## Apolipoprotein C-IV (APOC4), Homo sapiens [P55056]

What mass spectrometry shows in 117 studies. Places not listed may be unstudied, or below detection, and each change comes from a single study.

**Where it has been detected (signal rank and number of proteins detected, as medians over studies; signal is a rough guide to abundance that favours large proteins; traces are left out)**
* surgical drain fluid; #280 of 1700 (1 study)
* exhaled breath condensate; #150 of 270 (1 study)
* blood serum; #190 of 400 (19 studies, middle half 170 to 200)
* blood plasma; #180 of 370 (49 studies, middle half 170 to 210)
* blood plasma (Homo sapiens with Severe acute respiratory syndrome coronavirus 2); #180 of 290 (1 study)
* synovial fluid; #250 of 490 (1 study)
* follicular fluid; #360 of 980 (1 study)
* drain fluid; #470 of 1500 (1 study)
* outer annulus fibrosus; #610 of 1500 (1 study)
* aortic valve; #1300 of 3800 (1 study)
* infected red blood cells (Plasmodium falciparum with Homo sapiens); #970 of 1900 (1 study)
* blood; #1500 of 3400 (1 study)
* hepatocyte spheroids; #2100 of 3700 (1 study)
* temporal artery; #2300 of 4200 (1 study)
* sonicate fluid; #1900 of 2700 (1 study)
* anterior lens capsule; #2800 of 5500 (1 study)
* carotid atherosclerotic plaque; #2500 of 4400 (1 study)
* liver; #3100 of 6300 (4 studies, 2500 to 4700)
* ovarian tumor; #3800 of 8900 (1 study)
* occipital artery; #2700 of 4200 (1 study)
* pleura; #3700 of 5500 (1 study)

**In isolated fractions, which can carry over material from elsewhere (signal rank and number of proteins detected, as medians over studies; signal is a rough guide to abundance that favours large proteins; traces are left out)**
* blood plasma, HDL; #38 of 200 (1 study)
* blood plasma, extracellular vesicles (Homo sapiens with Leishmania infantum); #49 of 300 (1 study)
* blood serum, depleted of abundant proteins; #94 of 600 (8 studies, middle half 67 to 150)
* blood plasma, depleted of abundant proteins; #150 of 760 (14 studies, middle half 110 to 160)
* ascites, extracellular vesicles; #230 of 1500 (1 study)
* blood plasma, extracellular vesicles; #190 of 780 (4 studies, 67 to 260)

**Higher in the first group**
* 12 months of age vs 3 months of age, in serum from infants in a mother-infant cohort: 1.9× (n=22)
* 260 weeks of antiviral treatment vs baseline, in serum of patients with chronic hepatitis B: 1.7× (n=38)
* subarachnoid hemorrhage vs control, in cerebrospinal fluid from human patients: 3.4× (n=4)
* hepatocellular carcinoma vs intrahepatic cholangiocarcinoma on normal liver, in fresh-frozen tumour tissue from patients with liver or bile duct cancers: 27× (n=6)
* reconditioning with whole blood vs decellularized, in tissue-engineered human veins: 4.9× (n=15)

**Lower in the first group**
* acute-phase COVID-19 vs recovery phase, in blood plasma proteins enriched on silica beads from COVID-19 patients: 1.9× (n=16)
* activated platelet-rich plasma vs platelet-poor plasma, in blood plasma fractions of elderly patients after depletion of abundant proteins: 1.9× (n=32)
* 1 month after liposomal amphotericin B treatment vs active disease before treatment, in plasma-derived extracellular vesicles from patients with visceral leishmaniasis: 2.4× (n=3, technical repeats)
* 7 days storage vs immediate processing, citrate tube, in large extracellular vesicles isolated from blood plasma of healthy adults: 44× (n=3)
* 3 months postpartum vs third trimester of pregnancy, in serum from mothers in a mother-infant cohort: 2.3× (n=22)
* first postoperative day vs before surgery, in serum of patients undergoing elective major surgery: 1.7× (n=20)
* active pulmonary tuberculosis vs healthy controls, in blood serum from people: 2.4× (n=10)
* triple-negative breast tumor vs matched adjacent non-tumor tissue, in surgically resected breast tissue from patients with triple-negative breast cancer: 3.6× (n=9)

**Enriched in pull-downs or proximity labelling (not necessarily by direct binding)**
* streptolysin O pull-down vs GFP alone, undiluted plasma, in Strep-Tactin pull-downs from pooled human blood plasma: 3.3× (n=3, technical repeats)
* streptolysin O pull-down vs GFP alone, plasma diluted to 50%, in Strep-Tactin pull-downs from pooled human blood plasma: quantified only in SLO 50% (n=3, technical repeats)
* C5a peptidase pull-down vs GFP alone, plasma diluted to 50%, in Strep-Tactin pull-downs from pooled human blood plasma: quantified only in C5AP 50% (n=3, technical repeats)

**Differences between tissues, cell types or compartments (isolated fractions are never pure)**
* synovial fluid vs blood plasma, in Homo sapiens: 1.7× lower (n=9)